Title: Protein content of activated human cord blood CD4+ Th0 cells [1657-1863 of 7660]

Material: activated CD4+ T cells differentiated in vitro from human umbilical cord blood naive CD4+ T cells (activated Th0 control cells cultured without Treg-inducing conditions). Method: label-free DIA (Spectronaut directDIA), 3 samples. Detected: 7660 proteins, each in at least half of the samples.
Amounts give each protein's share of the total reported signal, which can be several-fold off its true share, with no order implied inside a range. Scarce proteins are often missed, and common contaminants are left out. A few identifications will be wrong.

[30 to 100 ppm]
AARS1 (Alanine--tRNA ligase, cytoplasmic); ACOT8 (Acyl-coenzyme A thioesterase 8); ACTN4 (Alpha-actinin-4); ADD3 (Gamma-adducin); AGPAT3 (1-acyl-sn-glycerol-3-phosphate acyltransferase gamma); AHSA1 (Activator of 90 kDa heat shock protein ATPase homolog 1); AIMP1 (Aminoacyl tRNA synthase complex-interacting multifunctional protein 1); ALDH1B1 (Aldehyde dehydrogenase X, mitochondrial); ALDH5A1 (Succinate-semialdehyde dehydrogenase, mitochondrial); ANAPC7 (Anaphase-promoting complex subunit 7); AP2S1 (AP-2 complex subunit sigma); ARHGDIA (Rho GDP-dissociation inhibitor 1); ATP5PF (ATP synthase peripheral stalk subunit F6, mitochondrial); BAK1 (Bcl-2 homologous antagonist/killer); BZW1 (eIF5-mimic protein 2); C1D (Nuclear nucleic acid-binding protein C1D); CACYBP (Calcyclin-binding protein).
CALU (Calumenin); CAPN1 (Calpain-1 catalytic subunit); CBR4 (3-oxoacyl-[acyl-carrier-protein] reductase); CBX8 (Chromobox protein homolog 8); CCDC12 (Coiled-coil domain-containing protein 12); CCDC124 (Coiled-coil domain-containing protein 124); CDCA5 (Sororin); CEMIP2 (Cell surface hyaluronidase CEMIP2); CENPV (Centromere protein V); CGGBP1 (CGG triplet repeat-binding protein 1); CHD2 (Chromodomain-helicase-DNA-binding protein 2); CHD7 (Chromodomain-helicase-DNA-binding protein 7); CHMP4B (Charged multivesicular body protein 4b); COLGALT1 (Procollagen galactosyltransferase 1); COPB1 (Coatomer subunit beta); COPE (Coatomer subunit epsilon); COPG1 (Coatomer subunit gamma-1).
COPZ1 (Coatomer subunit zeta-1); COTL1 (Coactosin-like protein); CSNK2A2 (Casein kinase II subunit alpha'); CWC22 (Pre-mRNA-splicing factor CWC22 homolog); CYB5R1 (NADH-cytochrome b5 reductase 1); DDX41 (Probable ATP-dependent RNA helicase DDX41); DDX46 (Probable ATP-dependent RNA helicase DDX46); DHRS3 (Short-chain dehydrogenase/reductase 3); DHX33 (ATP-dependent RNA helicase DHX33); DNAJB12 (DnaJ homolog subfamily B member 12); DNAJC13 (DnaJ homolog subfamily C member 13); DPP4 (Dipeptidyl peptidase 4); ECHDC1 (Ethylmalonyl-CoA decarboxylase); EIF2A (Eukaryotic translation initiation factor 2A); EIF3B (Eukaryotic translation initiation factor 3 subunit B); EIF3I (Eukaryotic translation initiation factor 3 subunit I); EIF3L (Eukaryotic translation initiation factor 3 subunit L).
EIF5B (Eukaryotic translation initiation factor 5B); ELAC2 (Zinc phosphodiesterase ELAC protein 2); ELMOD2 (ELMO domain-containing protein 2); ENY2 (Transcription and mRNA export factor ENY2); ERGIC1 (Endoplasmic reticulum-Golgi intermediate compartment protein 1); EXOSC5 (Exosome complex component RRP46); FADS1 (Acyl-CoA (8-3)-desaturase); FARSB (Phenylalanine--tRNA ligase beta subunit); FDPS (Farnesyl pyrophosphate synthase); FKBP4 (Peptidyl-prolyl cis-trans isomerase FKBP4); FOXK1 (Forkhead box protein K1); GMFG (Glia maturation factor gamma); GNA13 (Guanine nucleotide-binding protein subunit alpha-13); GRB2 (Growth factor receptor-bound protein 2); GRWD1 (Glutamate-rich WD repeat-containing protein 1); GSR (Glutathione reductase, mitochondrial); GSTO1 (Glutathione S-transferase omega-1).
HCFC2 (Host cell factor 2); HDAC2 (Histone deacetylase 2); HIBCH (3-hydroxyisobutyryl-CoA hydrolase, mitochondrial); HINT2 (Adenosine 5'-monophosphoramidase HINT2); HMG20A (High mobility group protein 20A); HNRNPA1L2 (Heterogeneous nuclear ribonucleoprotein A1-like 2); HNRNPH2 (Heterogeneous nuclear ribonucleoprotein H2); HSD17B8 ((3R)-3-hydroxyacyl-CoA dehydrogenase); HSPA13 (Heat shock 70 kDa protein 13); HSPA4 (Heat shock 70 kDa protein 4); HTATIP2 (Protein HTATIP2); IGF2BP3 (Insulin-like growth factor 2 mRNA-binding protein 3); IKBIP (Inhibitor of nuclear factor kappa-B kinase-interacting protein); IL16 (Pro-interleukin-16); ILVBL (2-hydroxyacyl-CoA lyase 2); INTS1 (Integrator complex subunit 1); ISG20L2 (Interferon-stimulated 20 kDa exonuclease-like 2).
KGD4 (Alpha-ketoglutarate dehydrogenase component 4); KRI1 (Protein KRI1 homolog); LARP1 (La-related protein 1); LARS2 (Leucine--tRNA ligase, mitochondrial); LCLAT1 (Lysocardiolipin acyltransferase 1); LEO1 (RNA polymerase-associated protein LEO1); LPCAT1 (Lysophosphatidylcholine acyltransferase 1); LPCAT3 (Lysophospholipid acyltransferase 5); LUC7L (Putative RNA-binding protein Luc7-like 1); MAD2L1 (Mitotic spindle assembly checkpoint protein MAD2A); MAPRE1 (Microtubule-associated protein RP/EB family member 1); MAT2A (S-adenosylmethionine synthase isoform type-2); MBD1 (Methyl-CpG-binding domain protein 1); MCCC1 (Methylcrotonoyl-CoA carboxylase subunit alpha, mitochondrial); MCU (Calcium uniporter protein, mitochondrial); MEAF6 (Chromatin modification-related protein MEAF6); MECP2 (Methyl-CpG-binding protein 2).
MEN1 (Menin); MGAT1 (Alpha-1,3-mannosyl-glycoprotein 2-beta-N-acetylglucosaminyltransferase); MGST3 (Glutathione S-transferase 3, mitochondrial); MIA2 (Melanoma inhibitory activity protein 2); MPC2 (Mitochondrial pyruvate carrier 2); MRM1 (rRNA methyltransferase 1, mitochondrial); MRPL10 (Large ribosomal subunit protein uL10m); MRPL20 (Large ribosomal subunit protein bL20m); MRPL27 (Large ribosomal subunit protein bL27m); MRPL46 (Large ribosomal subunit protein mL46); MRPL53 (Large ribosomal subunit protein mL53); MRPS17 (Small ribosomal subunit protein uS17m); MRPS18B (Small ribosomal subunit protein mS40); MRPS30 (Large ribosomal subunit protein mL65); MRPS35 (Small ribosomal subunit protein mS35); MT-ND1 (NADH-ubiquinone oxidoreductase chain 1); NARS1 (Asparagine--tRNA ligase, cytoplasmic).
NASP (Nuclear autoantigenic sperm protein); NDFIP1 (NEDD4 family-interacting protein 1); NDUFA2 (NADH dehydrogenase [ubiquinone] 1 alpha subcomplex subunit 2); NDUFA7 (NADH dehydrogenase [ubiquinone] 1 alpha subcomplex subunit 7); NDUFB1 (NADH dehydrogenase [ubiquinone] 1 beta subcomplex subunit 1); NEBL (Nebulette); NME3 (Nucleoside diphosphate kinase 3); NOL8 (Nucleolar protein 8); NOM1 (Nucleolar MIF4G domain-containing protein 1); ORC2 (Origin recognition complex subunit 2); PCM1 (Pericentriolar material 1 protein); PCYOX1 (Prenylcysteine oxidase 1); PEX16 (Peroxisomal membrane protein PEX16); PHF19 (PHD finger protein 19); PHIP (PH-interacting protein); PIGK (GPI-anchor transamidase); PITRM1 (Presequence protease, mitochondrial).
PNPLA6 (Patatin-like phospholipase domain-containing protein 6); POLR1C (DNA-directed RNA polymerases I and III subunit RPAC1); PPA2 (Inorganic pyrophosphatase 2, mitochondrial); PPIG (Peptidyl-prolyl cis-trans isomerase G); PPP1R10 (Serine/threonine-protein phosphatase 1 regulatory subunit 10); PPP1R18 (Phostensin); PPP1R9B (Neurabin-2); PRKCA (Protein kinase C alpha type); PRPF38B (Pre-mRNA-splicing factor 38B); PSMA3 (Proteasome subunit alpha type-3); PSMC2 (26S proteasome regulatory subunit 7); PSMC3 (26S proteasome regulatory subunit 6A); PSMD2 (26S proteasome non-ATPase regulatory subunit 2); RAB5B (Ras-related protein Rab-5B); RABL3 (Rab-like protein 3); RANBP1 (Ran-specific GTPase-activating protein); RBM15B (Putative RNA-binding protein 15B).
REEP5 (Receptor expression-enhancing protein 5); RFTN1 (Raftlin); RHOF (Rho-related GTP-binding protein RhoF); RNF149 (E3 ubiquitin-protein ligase RNF149); RPRD1A (Regulation of nuclear pre-mRNA domain-containing protein 1A); RRP7A (Ribosomal RNA-processing protein 7 homolog A); SAP130 (Histone deacetylase complex subunit SAP130); SART3 (Spliceosome associated factor 3, U4/U6 recycling protein); SDHD (Succinate dehydrogenase [ubiquinone] cytochrome b small subunit, mitochondrial); SEC23B (Protein transport protein Sec23B); SELENOT (Thioredoxin reductase-like selenoprotein T); SFXN4 (Sideroflexin-4); SKIC8 (Superkiller complex protein 8); SKP1 (S-phase kinase-associated protein 1); SLC1A4 (Neutral amino acid transporter A); SLC25A19 (Mitochondrial thiamine pyrophosphate carrier); SMARCD1 (SWI/SNF-related matrix-associated actin-dependent regulator of chromatin subfamily D member 1).
SNAP29 (Synaptosomal-associated protein 29); SOD1 (Superoxide dismutase [Cu-Zn]); SPEN (Msx2-interacting protein); SRM (Spermidine synthase); SRPK1 (SRSF protein kinase 1); SRPK2 (SRSF protein kinase 2); SRRM1 (Serine/arginine repetitive matrix protein 1); SSB (Lupus La protein); STOM (Stomatin); STX5 (Syntaxin-5); STXBP3 (Syntaxin-binding protein 3); SUPV3L1 (ATP-dependent RNA helicase SUPV3L1, mitochondrial); SURF6 (Surfeit locus protein 6); SYNE1 (Nesprin-1); SYNE2 (Nesprin-2); SYNJ2BP (Synaptojanin-2-binding protein); SYTL2 (Synaptotagmin-like protein 2).
TCF20 (Transcription factor 20); TERF2 (Telomeric repeat-binding factor 2); TESC (Calcineurin B homologous protein 3); TIMM10 (Mitochondrial import inner membrane translocase subunit Tim10); TIMM29 (Mitochondrial import inner membrane translocase subunit Tim29); TMEM41B (Transmembrane protein 41B); TMEM65 (Transmembrane protein 65); TRAC (T cell receptor alpha chain constant); TRMT112 (Multifunctional methyltransferase subunit TRM112-like protein); TRNT1 (CCA tRNA nucleotidyltransferase 1, mitochondrial); TXNDC12 (Thioredoxin domain-containing protein 12); UNC13D (Protein unc-13 homolog D); USP36 (Ubiquitin carboxyl-terminal hydrolase 36); VAMP4 (Vesicle-associated membrane protein 4); VPS33A (Vacuolar protein sorting-associated protein 33A); WIPF1 (WAS/WASL-interacting protein family member 1); ZAP70 (Tyrosine-protein kinase ZAP-70).
ZCCHC8 (Zinc finger CCHC domain-containing protein 8); ZFPL1 (Zinc finger protein-like 1); ZNF346 (Zinc finger protein 346).